**Mesocricetus auratus Pak3 Serine/threonine-protein kinase PAK 3**

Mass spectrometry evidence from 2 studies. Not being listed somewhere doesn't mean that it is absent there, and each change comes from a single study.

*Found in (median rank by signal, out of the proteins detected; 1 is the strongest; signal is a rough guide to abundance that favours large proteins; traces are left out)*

inferior colliculus [#1800 of 5000 (1 study)]
BHK-21 cells [#4300 of 7000 (1 study)]

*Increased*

4 °C cold exposure vs 37 °C [hamster BHK-21 fibroblast cells]: 1.4-fold (n=4)